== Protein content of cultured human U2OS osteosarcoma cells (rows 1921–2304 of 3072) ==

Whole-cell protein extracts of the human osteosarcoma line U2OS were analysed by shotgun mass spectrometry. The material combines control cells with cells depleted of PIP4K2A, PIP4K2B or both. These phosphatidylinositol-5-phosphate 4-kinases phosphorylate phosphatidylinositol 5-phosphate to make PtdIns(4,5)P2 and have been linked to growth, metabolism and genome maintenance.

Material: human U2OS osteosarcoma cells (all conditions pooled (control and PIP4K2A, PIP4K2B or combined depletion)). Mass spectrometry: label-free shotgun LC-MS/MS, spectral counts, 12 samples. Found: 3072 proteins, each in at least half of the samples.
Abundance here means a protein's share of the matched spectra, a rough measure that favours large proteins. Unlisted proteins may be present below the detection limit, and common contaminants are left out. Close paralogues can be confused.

ECH1 [Q13011]: 100 ppm; NOL10 [Q9BSC4]: 100 ppm; MAK16 [Q9BXY0]: 100 ppm; NELFB [Q8WX92]: 100 ppm; THY1 [P04216]: 100 ppm; GSTZ1 [O43708]: 100 ppm, seen in 11 of 12; CORO7 [P57737]: 100 ppm; ACSL1 [P33121]: 100 ppm; ARHGEF1 [Q92888]: 100 ppm; SLTM [Q9NWH9]: 100 ppm; VRK2 [Q86Y07]: 100 ppm; ANKRD17 [O75179]: 100 ppm; SH3BGRL3 [Q9H299]: 100 ppm; ATP5MG [O75964]: 100 ppm; EMC8 [O43402]: 100 ppm, seen in 11 of 12; PRCP [P42785]: 100 ppm; NDUFAB1 [O14561]: 100 ppm; ACY1 [Q03154]: 100 ppm; SDAD1 [Q9NVU7]: 100 ppm, seen in 11 of 12; UQCC1 [Q9NVA1]: 100 ppm, seen in 11 of 12; LSS [P48449]: 100 ppm.
DDX39A [O00148]: 100 ppm; SLC25A24 [Q6NUK1]: 100 ppm; GGA1 [Q9UJY5]: 100 ppm; TECR [Q9NZ01]: 100 ppm; ABLIM1 [O14639]: 100 ppm, seen in 10 of 12; PRPF31 [Q8WWY3]: 100 ppm; HLA-C [P10321]: 100 ppm; SUPV3L1 [Q8IYB8]: 100 ppm; SMARCB1 [Q12824]: 100 ppm; ACAD9 [Q9H845]: 100 ppm; AGO2 [Q9UKV8]: 100 ppm, seen in 10 of 12; SHC1 [P29353]: 100 ppm; CMBL [Q96DG6]: 100 ppm; PPP4R2 [Q9NY27]: 100 ppm; HIBCH [Q6NVY1]: 100 ppm; EIF1AX [P47813]: 100 ppm, seen in 11 of 12; STX7 [O15400]: 100 ppm; VPS37B [Q9H9H4]: 100 ppm, seen in 11 of 12; PMM2 [O15305]: 100 ppm, seen in 11 of 12; CNN1 [P51911]: 100 ppm; NDN [Q99608]: 100 ppm, seen in 11 of 12.
IRF2BPL [Q9H1B7]: 100 ppm; UBE2V1 [Q13404]: 100 ppm; YAP1 [P46937]: 100 ppm, seen in 11 of 12; PPM1A [P35813]: 99 ppm; STRN [O43815]: 99 ppm; NGDN [Q8NEJ9]: 99 ppm, seen in 10 of 12; CMSS1 [Q9BQ75]: 99 ppm; CDC34 [P49427]: 99 ppm; TMX2 [Q9Y320]: 98 ppm; L2HGDH [Q9H9P8]: 98 ppm; POLR1G [O15446]: 98 ppm; PTGR1 [Q14914]: 98 ppm, seen in 8 of 12; RTCA [O00442]: 98 ppm; UBQLN2 [Q9UHD9]: 98 ppm; TUBA4A [P68366]: 98 ppm; AGK [Q53H12]: 98 ppm; RETSAT [Q6NUM9]: 98 ppm; TKFC [Q3LXA3]: 98 ppm; ARFGEF2 [Q9Y6D5]: 97 ppm; HSD17B11 [Q8NBQ5]: 97 ppm; ISOC1 [Q96CN7]: 97 ppm.
ATP5MF [P56134]: 97 ppm; SPECC1L [Q69YQ0]: 97 ppm; POLR2A [P24928]: 97 ppm; PPP1R10 [Q96QC0]: 97 ppm; RBM17 [Q96I25]: 97 ppm; ILKAP [Q9H0C8]: 97 ppm; NELFCD [Q8IXH7]: 97 ppm; CPSF3 [Q9UKF6]: 97 ppm, seen in 11 of 12; ECE1 [P42892]: 96 ppm, seen in 11 of 12; SNRPE [P62304]: 96 ppm; MIX23 [Q4VC31]: 96 ppm; IPO11 [Q9UI26]: 96 ppm, seen in 11 of 12; TUBGCP2 [Q9BSJ2]: 96 ppm; TNS1 [Q9HBL0]: 96 ppm, seen in 11 of 12; DCXR [Q7Z4W1]: 96 ppm; NCEH1 [Q6PIU2]: 96 ppm; MRPL38 [Q96DV4]: 96 ppm; MRPL43 [Q8N983]: 96 ppm, seen in 11 of 12; UCHL3 [P15374]: 96 ppm; GTF3C1 [Q12789]: 96 ppm; ARMT1 [Q9H993]: 96 ppm.
AARS2 [Q5JTZ9]: 96 ppm; NUDCD3 [Q8IVD9]: 96 ppm, seen in 11 of 12; NDUFS2 [O75306]: 96 ppm; PPP4R3A [Q6IN85]: 96 ppm, seen in 11 of 12; LUZP1 [Q86V48]: 95 ppm; MRPL28 [Q13084]: 95 ppm; APOL2 [Q9BQE5]: 95 ppm; NME7 [Q9Y5B8]: 95 ppm; FAHD2A [Q96GK7]: 95 ppm; RPP30 [P78346]: 95 ppm, seen in 11 of 12; TOLLIP [Q9H0E2]: 95 ppm; RAD50 [Q92878]: 95 ppm, seen in 11 of 12; COMT [P21964]: 95 ppm, seen in 11 of 12; TRMT5 [Q32P41]: 95 ppm; FBXO7 [Q9Y3I1]: 95 ppm, seen in 11 of 12; SNRPGP15 [A8MWD9]: 95 ppm; NDUFA8 [P51970]: 95 ppm; RPL34 [P49207]: 95 ppm; SNX27 [Q96L92]: 95 ppm; CTH [P32929]: 94 ppm, seen in 10 of 12; CHERP [Q8IWX8]: 94 ppm, seen in 10 of 12.
PLK1 [P53350]: 94 ppm; CDCA8 [Q53HL2]: 94 ppm; PDCD10 [Q9BUL8]: 94 ppm; PABPN1 [Q86U42]: 94 ppm; STAU2 [Q9NUL3]: 94 ppm; DNAJB6 [O75190]: 94 ppm; RMDN3 [Q96TC7]: 94 ppm; ADPRS [Q9NX46]: 93 ppm; VIRMA [Q69YN4]: 93 ppm, seen in 9 of 12; MRPL49 [Q13405]: 93 ppm; ARAP1 [Q96P48]: 93 ppm, seen in 10 of 12; FAM162A [Q96A26]: 93 ppm, seen in 11 of 12; CHTOP [Q9Y3Y2]: 93 ppm; GCA [P28676]: 93 ppm; SUMO1 [P63165]: 93 ppm; MICALL1 [Q8N3F8]: 93 ppm; TBCD [Q9BTW9]: 93 ppm, seen in 11 of 12; UBQLN4 [Q9NRR5]: 93 ppm; EPHX1 [P07099]: 93 ppm; GTF2E1 [P29083]: 92 ppm; LAS1L [Q9Y4W2]: 92 ppm.
TTC4 [O95801]: 92 ppm, seen in 11 of 12; FAM91A1 [Q658Y4]: 92 ppm; GTF2F1 [P35269]: 92 ppm; SLK [Q9H2G2]: 92 ppm; IMP3 [Q9NV31]: 92 ppm; NHLRC2 [Q8NBF2]: 92 ppm; MRPL13 [Q9BYD1]: 91 ppm; GTF2I [P78347]: 91 ppm; RBM22 [Q9NW64]: 91 ppm, seen in 10 of 12; GNG12 [Q9UBI6]: 91 ppm; COX6C [P09669]: 91 ppm; RTN3 [O95197]: 91 ppm; PRPF4 [O43172]: 91 ppm; DCTPP1 [Q9H773]: 91 ppm; FKBP8 [Q14318]: 91 ppm; SLC7A5 [Q01650]: 91 ppm; CTSA [P10619]: 91 ppm; CLTB [P09497]: 91 ppm; SNAPIN [O95295]: 91 ppm; THYN1 [Q9P016]: 91 ppm; POLDIP2 [Q9Y2S7]: 91 ppm.
MDN1 [Q9NU22]: 91 ppm, seen in 11 of 12; SCARB2 [Q14108]: 91 ppm; MAPK8 [P45983]: 91 ppm; ALDH3A2 [P51648]: 91 ppm; FIP1L1 [Q6UN15]: 91 ppm, seen in 11 of 12; HMGB3 [O15347]: 91 ppm; ATP6AP2 [O75787]: 91 ppm, seen in 10 of 12; ALDH6A1 [Q02252]: 91 ppm; RPS23 [P62266]: 91 ppm; ATP6V0D1 [P61421]: 90 ppm; MRPS16 [Q9Y3D3]: 90 ppm; GPX4 [P36969]: 90 ppm; GMPPA [Q96IJ6]: 90 ppm; CUL5 [Q93034]: 90 ppm; TRIM33 [Q9UPN9]: 90 ppm; LIN7C [Q9NUP9]: 90 ppm; SMARCA4 [P51532]: 90 ppm, seen in 10 of 12; AKT1S1 [Q96B36]: 90 ppm; PSPH [P78330]: 90 ppm; SPCS3 [P61009]: 90 ppm; QSOX2 [Q6ZRP7]: 90 ppm, seen in 11 of 12.
PRRC1 [Q96M27]: 90 ppm; CTSL [P07711]: 90 ppm; COIL [P38432]: 90 ppm; WASF2 [Q9Y6W5]: 90 ppm; MRPS27 [Q92552]: 90 ppm, seen in 11 of 12; ORC5 [O43913]: 90 ppm; SMAP [O00193]: 90 ppm; MYOF [Q9NZM1]: 90 ppm, seen in 10 of 12; S100A16 [Q96FQ6]: 90 ppm; ERGIC1 [Q969X5]: 90 ppm; ORC4 [O43929]: 90 ppm; ATP5ME [P56385]: 90 ppm; TAP1 [Q03518]: 90 ppm, seen in 11 of 12; NDUFA4 [O00483]: 89 ppm; ARPP19 [P56211]: 89 ppm; NDUFA10 [O95299]: 89 ppm; RRM2B [Q7LG56]: 89 ppm, seen in 9 of 12; KPNA1 [P52294]: 89 ppm; SMAD3 [P84022]: 89 ppm; OSTF1 [Q92882]: 88 ppm; RBX1 [P62877]: 88 ppm.
VRK1 [Q99986]: 88 ppm; SPC25 [Q9HBM1]: 87 ppm, seen in 10 of 12; TBC1D15 [Q8TC07]: 87 ppm; RAD23A [P54725]: 87 ppm; TAX1BP3 [O14907]: 87 ppm; POLD3 [Q15054]: 87 ppm; COX7A2L [O14548]: 87 ppm; RBBP5 [Q15291]: 87 ppm; PICALM [Q13492]: 87 ppm; S100A13 [Q99584]: 87 ppm, seen in 11 of 12; NDUFA5 [Q16718]: 87 ppm; NSUN5 [Q96P11]: 87 ppm; NCSTN [Q92542]: 86 ppm; ANAPC1 [Q9H1A4]: 86 ppm; YRDC [Q86U90]: 86 ppm, seen in 11 of 12; GNL2 [Q13823]: 86 ppm; ATL2 [Q8NHH9]: 86 ppm, seen in 11 of 12; SNTB2 [Q13425]: 86 ppm; GTPBP1 [O00178]: 86 ppm; MRPL48 [Q96GC5]: 86 ppm; CASP8 [Q14790]: 86 ppm.
SNRPC [P09234]: 86 ppm; MBOAT7 [Q96N66]: 86 ppm; CBX5 [P45973]: 86 ppm; DERA [Q9Y315]: 85 ppm, seen in 11 of 12; BNIP2 [Q12982]: 85 ppm; LLGL1 [Q15334]: 85 ppm; EARS2 [Q5JPH6]: 85 ppm, seen in 11 of 12; CISD1 [Q9NZ45]: 85 ppm; AK6 [Q9Y3D8]: 85 ppm; HSPA14 [Q0VDF9]: 85 ppm; ERCC6L [Q2NKX8]: 85 ppm, seen in 10 of 12; KPNA4 [O00629]: 85 ppm, seen in 11 of 12; TOE1 [Q96GM8]: 85 ppm; AAAS [Q9NRG9]: 85 ppm, seen in 11 of 12; CIAO1 [O76071]: 85 ppm; NUP37 [Q8NFH4]: 85 ppm; MRPL24 [Q96A35]: 85 ppm, seen in 10 of 12; CHCHD2 [Q9Y6H1]: 84 ppm; GSR [P00390]: 84 ppm; DLGAP5 [Q15398]: 84 ppm, seen in 11 of 12; XRCC1 [P18887]: 84 ppm.
SNAP29 [O95721]: 84 ppm, seen in 11 of 12; UBE2E2 [Q96LR5]: 84 ppm, seen in 11 of 12; GADD45GIP1 [Q8TAE8]: 84 ppm; APOBEC3B [Q9UH17]: 84 ppm; KGD4 [P82909]: 84 ppm; EHBP1L1 [Q8N3D4]: 84 ppm, seen in 10 of 12; LSM7 [Q9UK45]: 84 ppm, seen in 11 of 12; DNTTIP2 [Q5QJE6]: 84 ppm, seen in 10 of 12; CDK9 [P50750]: 83 ppm; JMJD6 [Q6NYC1]: 83 ppm; PREB [Q9HCU5]: 83 ppm, seen in 11 of 12; CUL2 [Q13617]: 83 ppm; CCDC124 [Q96CT7]: 83 ppm; NDUFAF2 [Q8N183]: 83 ppm, seen in 11 of 12; PRAF2 [O60831]: 83 ppm, seen in 10 of 12; MRPL21 [Q7Z2W9]: 83 ppm; LANCL1 [O43813]: 83 ppm; RRAS2 [P62070]: 83 ppm, seen in 11 of 12; LSM12 [Q3MHD2]: 83 ppm; INTS3 [Q68E01]: 83 ppm, seen in 10 of 12; AKAP12 [Q02952]: 82 ppm, seen in 8 of 12.
AAGAB [Q6PD74]: 81 ppm; CSRP2 [Q16527]: 81 ppm, seen in 10 of 12; ARMCX3 [Q9UH62]: 81 ppm, seen in 11 of 12; STRN3 [Q13033]: 81 ppm, seen in 11 of 12; POLR2H [P52434]: 81 ppm; DDRGK1 [Q96HY6]: 81 ppm; PEF1 [Q9UBV8]: 81 ppm; PALS2 [Q9NZW5]: 81 ppm, seen in 11 of 12; ATP5F1D [P30049]: 80 ppm, seen in 11 of 12; SDCBP [O00560]: 80 ppm, seen in 11 of 12; NFKB1 [P19838]: 80 ppm; IK [Q13123]: 80 ppm; COASY [Q13057]: 80 ppm; DNM1 [Q05193]: 80 ppm, seen in 9 of 12; RANBP9 [Q96S59]: 80 ppm; NEMF [O60524]: 80 ppm, seen in 10 of 12; NMD3 [Q96D46]: 80 ppm; TCP11L1 [Q9NUJ3]: 80 ppm, seen in 11 of 12; TRMT112 [Q9UI30]: 80 ppm; MAP1LC3B2 [A6NCE7]: 80 ppm; ZMYM3 [Q14202]: 80 ppm.
HDHD2 [Q9H0R4]: 79 ppm; ELOVL1 [Q9BW60]: 79 ppm, seen in 11 of 12; SLC16A1 [P53985]: 79 ppm; CHMP5 [Q9NZZ3]: 79 ppm, seen in 11 of 12; BUD23 [O43709]: 79 ppm; BROX [Q5VW32]: 79 ppm; TTC38 [Q5R3I4]: 79 ppm; WTAP [Q15007]: 79 ppm, seen in 11 of 12; BABAM2 [Q9NXR7]: 79 ppm; NOP53 [Q9NZM5]: 79 ppm; TSPYL5 [Q86VY4]: 79 ppm, seen in 11 of 12; BCL2L1 [Q07817]: 79 ppm; TRIP10 [Q15642]: 79 ppm, seen in 11 of 12; TIMM9 [Q9Y5J7]: 79 ppm, seen in 11 of 12; GAPVD1 [Q14C86]: 79 ppm, seen in 11 of 12; IWS1 [Q96ST2]: 79 ppm, seen in 11 of 12; CHMP1A [Q9HD42]: 79 ppm, seen in 11 of 12; DLGAP4 [Q9Y2H0]: 78 ppm, seen in 11 of 12; FAM3C [Q92520]: 78 ppm, seen in 10 of 12; PSMG2 [Q969U7]: 78 ppm, seen in 11 of 12; LSM14B [Q9BX40]: 78 ppm, seen in 8 of 12.
PTP4A2 [Q12974]: 78 ppm; GOLT1B [Q9Y3E0]: 78 ppm; CDC16 [Q13042]: 78 ppm, seen in 11 of 12; COX7A2 [P14406]: 78 ppm; MAP2K4 [P45985]: 78 ppm; UTP6 [Q9NYH9]: 78 ppm, seen in 10 of 12; NAA40 [Q86UY6]: 78 ppm; CCDC51 [Q96ER9]: 77 ppm, seen in 10 of 12; MOB1A [Q9H8S9]: 77 ppm, seen in 9 of 12; AXL [P30530]: 77 ppm, seen in 10 of 12; ASH2L [Q9UBL3]: 77 ppm, seen in 11 of 12; PIN1 [Q13526]: 77 ppm, seen in 11 of 12; TXNDC9 [O14530]: 77 ppm, seen in 11 of 12; UPP1 [Q16831]: 77 ppm, seen in 9 of 12; SPRYD4 [Q8WW59]: 77 ppm; SPC24 [Q8NBT2]: 76 ppm, seen in 7 of 12; NPM3 [O75607]: 76 ppm; TMA16 [Q96EY4]: 76 ppm; NEK7 [Q8TDX7]: 76 ppm; RRP1B [Q14684]: 75 ppm, seen in 11 of 12; MRPS23 [Q9Y3D9]: 75 ppm.
HTATIP2 [Q9BUP3]: 75 ppm; MRPS18B [Q9Y676]: 75 ppm; CIAO2B [Q9Y3D0]: 75 ppm, seen in 11 of 12; TIMM23/TIMM23B [O14925]: 75 ppm; DYNLT1 [P63172]: 75 ppm; AHCTF1 [Q8WYP5]: 75 ppm, seen in 11 of 12; EMC7 [Q9NPA0]: 75 ppm; SAR1B [Q9Y6B6]: 75 ppm, seen in 11 of 12; MAIP1 [Q8WWC4]: 74 ppm; THUMPD3 [Q9BV44]: 74 ppm; RAB35 [Q15286]: 74 ppm; BIRC6 [Q9NR09]: 74 ppm, seen in 11 of 12; UQCR10 [Q9UDW1]: 74 ppm, seen in 11 of 12; SKIC3 [Q6PGP7]: 74 ppm, seen in 10 of 12; NT5C2 [P49902]: 74 ppm; MOB4 [Q9Y3A3]: 74 ppm; LACTB2 [Q53H82]: 74 ppm, seen in 11 of 12; MZT2A [Q6P582]: 74 ppm; GNB1 [P62873]: 74 ppm; ASCC3 [Q8N3C0]: 74 ppm; UBE2T [Q9NPD8]: 74 ppm.
CHCHD3 [Q9NX63]: 74 ppm; CYB5R1 [Q9UHQ9]: 74 ppm; PFN2 [P35080]: 74 ppm, seen in 11 of 12; NDUFS7 [O75251]: 74 ppm, seen in 11 of 12; SYPL1 [Q16563]: 74 ppm; CHP1 [Q99653]: 74 ppm; NUDT9 [Q9BW91]: 74 ppm, seen in 11 of 12; RAVER1 [Q8IY67]: 74 ppm; DPH2 [Q9BQC3]: 74 ppm, seen in 10 of 12; DHX38 [Q92620]: 74 ppm; PMVK [Q15126]: 74 ppm; BTF3L4 [Q96K17]: 74 ppm; PDE12 [Q6L8Q7]: 74 ppm; RPS6KA3 [P51812]: 73 ppm, seen in 9 of 12; DNAJC2 [Q99543]: 73 ppm; MRPL45 [Q9BRJ2]: 73 ppm, seen in 11 of 12; STX5 [Q13190]: 73 ppm, seen in 11 of 12; EPN1 [Q9Y6I3]: 73 ppm; PSMG3 [Q9BT73]: 73 ppm; LSM1 [O15116]: 73 ppm; EXOSC4 [Q9NPD3]: 73 ppm, seen in 10 of 12.
TERF2IP [Q9NYB0]: 73 ppm, seen in 11 of 12; NIT1 [Q86X76]: 73 ppm; PIP4K2C [Q8TBX8]: 73 ppm; MISP [Q8IVT2]: 73 ppm, seen in 11 of 12; IBA57 [Q5T440]: 73 ppm; DHRS7 [Q9Y394]: 73 ppm, seen in 11 of 12; PSMB8 [P28062]: 73 ppm; MCRIP1 [C9JLW8]: 73 ppm, seen in 10 of 12; YES1 [P07947]: 73 ppm; METTL13 [Q8N6R0]: 73 ppm; POLR1B [Q9H9Y6]: 73 ppm, seen in 11 of 12; NUP58 [Q9BVL2]: 73 ppm, seen in 11 of 12; MTX1 [Q13505]: 73 ppm, seen in 11 of 12; CPNE1 [Q99829]: 73 ppm, seen in 11 of 12; ACAA1 [P09110]: 73 ppm, seen in 11 of 12; CTBP1 [Q13363]: 73 ppm, seen in 11 of 12; MRPS10 [P82664]: 73 ppm, seen in 10 of 12; PAF1 [Q8N7H5]: 73 ppm, seen in 11 of 12; PPP2R5C [Q13362]: 72 ppm, seen in 11 of 12; CD81 [P60033]: 72 ppm, seen in 11 of 12; GINS2 [Q9Y248]: 72 ppm, seen in 9 of 12.
GFM2 [Q969S9]: 72 ppm, seen in 11 of 12; WDR3 [Q9UNX4]: 72 ppm, seen in 11 of 12; HSF1 [Q00613]: 72 ppm; NUP107 [P57740]: 72 ppm, seen in 11 of 12; AP2A2 [O94973]: 72 ppm, seen in 10 of 12; DCK [P27707]: 72 ppm, seen in 11 of 12.